Title: Prkd1 (Serine/threonine-protein kinase D1), Mus musculus

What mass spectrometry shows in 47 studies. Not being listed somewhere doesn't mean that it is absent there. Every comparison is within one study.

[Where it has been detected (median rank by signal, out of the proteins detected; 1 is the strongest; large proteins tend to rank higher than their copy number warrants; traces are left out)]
  MII oocytes [rank 1000 of 2300 (1 study)]
  spinal cord neural stem cells [rank 2000 of 5400 (1 study)]
  1-cell embryo [rank 1400 of 2500 (1 study)]
  8-cell embryo [rank 1400 of 2400 (1 study)]
  2-cell embryo [rank 1500 of 2200 (1 study)]
  oocytes [rank 2000 of 3700 (3 studies, 1800 to 2400)]
  brown adipose tissue [rank 2500 of 5700 (2 studies, 2300 to 2800)]
  hypothalamus [rank 3000 of 7100 (2 studies, 1700 to 4300)]
  gonadal white adipocytes [rank 3100 of 7600 (1 study)]
  lung fibroblasts [rank 3100 of 7100 (1 study)]
  retina [rank 2900 of 6100 (3 studies, 2200 to 3900)]
  testis [rank 3200 of 7200 (1 study)]
  lung [rank 3500 of 8000 (4 studies, 2400 to 5200)]
  full-grown oocytes [rank 2400 of 3800 (2 studies, 2000 to 2900)]
  adipose tissue [rank 3300 of 6500 (1 study)]
  spinal cord stem cell cultures [rank 3900 of 7700 (1 study)]
  mini-oocytes [rank 3400 of 6000 (1 study)]
  glomeruli [rank 4400 of 9700 (1 study)]
  nucleus pulposus [rank 2900 of 4300 (1 study)]
  embryo [rank 3400 of 5400 (2 studies, 2900 to 3900)]
  striatum [rank 4300 of 7800 (3 studies, 4200 to 6100)]
  head [rank 3700 of 5800 (1 study)]
  late 1-cell embryo [rank 3500 of 5200 (2 studies, 3500 to 3600)]
  thoracic aorta [rank 4600 of 7900 (1 study)]
  tenocytes [rank 4200 of 6200 (1 study)]
  embryonic fibroblasts [rank 4900 of 8000 (6 studies, 3000 to 5800)]
  subcutaneous adipose tissue [rank 5100 of 8700 (1 study)]
  visceral adipose tissue [rank 5500 of 8700 (1 study)]
  brain [rank 5700 of 8900 (4 studies, 4200 to 6300)]

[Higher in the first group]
  96 h vs 0 h, in mouse embryonic stem cell-derived gastruloids: quantified only in 96 h (n=3)
  postnatal day 5 vs day 2, in oocytes isolated from mouse ovaries: 2.5x (n=6)

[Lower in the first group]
  activated vs naive, in primary B cells from mouse lymph nodes: 2.4x (n=3)
  anti-CD40 + IL-4 (40 h) vs naive, in B cells purified from lymph nodes of adult C57BL/6 mice: 4.3x (n=3)
  anti-IgM (40 h) vs naive, in B cells purified from lymph nodes of adult C57BL/6 mice: quantified only in naive (n=3)
  anti-IgM + anti-CD40 (40 h) vs naive, in B cells purified from lymph nodes of adult C57BL/6 mice: quantified only in naive (n=3)
  anti-IgM + anti-CD40 + IL-4 (40 h) vs naive, in B cells purified from lymph nodes of adult C57BL/6 mice: quantified only in naive (n=3)
  blastocyst vs full-grown oocyte, in blastocysts from C57BL/6J female x PWK/PhJ male mice, cultured in vitro from 8-cell embryos vs full-grown oocytes of C57BL/6J female mice: quantified only in Full-grown oocyte (n=2)
  medium from Atg7 knockout adipocytes vs medium from wild type adipocytes, both on high-fat diet, in medium conditioned for 24 h by gonadal white adipose tissue adipocytes from high-fat-diet-fed mice: 2.5x (n=4)

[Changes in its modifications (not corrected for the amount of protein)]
  S203 and/or S206 phosphorylation (Q62101): 6 h of epiblast-like cell induction vs untreated, in mouse embryonic stem cells (E14TG2a) differentiated towards epiblast-like cells: 11x lower (n=4)
  S206 phosphorylation (Q62101): 32 °C vs 37 °C, both in 350 mOsm/l medium, in quiescent primary lung fibroblasts from mice, grown to confluence in culture: 1.5x lower (n=2)
  S231 phosphorylation (Q62101): pilocarpine-induced status epilepticus vs mock treatment, both 24 h after, diazepam given to both, in hippocampus of adult male C57BL/6N mice: 1.6x higher (n=4)
  S243 phosphorylation (Q62101): day 3 vs day 1 after plating, Erk1 R84S, in mouse NIH3T3 cell clones stably expressing human Erk1: 3.4x higher (n=3)
  S245 phosphorylation (Q62101): day 3 vs day 1 after plating, Erk1 R84S, in mouse NIH3T3 cell clones stably expressing human Erk1: 4x higher (n=3)
  S255 phosphorylation (Q62101): 450 mOsm/l medium vs 350 mOsm/l control, both at 37 °C, in quiescent primary lung fibroblasts from mice, grown to confluence in culture: 1.8x higher (n=2)
  S560 phosphorylation (Q62101): high KCl (56 mM, 5 min) vs low KCl (5.6 mM, 5 min), in cultured hippocampal neurons from mouse embryos (DIV21): 1.6x higher (n=4)
  S748 phosphorylation (Q62101): high KCl (56 mM, 5 min) vs low KCl (5.6 mM, 5 min), in cultured hippocampal neurons from mouse embryos (DIV21): 3.1x higher (n=4)
  S916 phosphorylation (Q62101): Dp1Tyb (three Dyrk1a copies) vs Dp1Tyb with Dyrk1a reduced to two copies, in embryonic hearts of E13.5 mice: 1.4x higher (n=5)
  S916 phosphorylation (Q62101): day 3 vs day 1 after plating, Erk1 R84S, in mouse NIH3T3 cell clones stably expressing human Erk1: 2.6x higher (n=3)
  S916 phosphorylation (Q62101): BVD-523 vs no inhibitor, Erk1 R84S, day 3, in mouse NIH3T3 cell clones stably expressing human Erk1: 2.7x lower (n=3)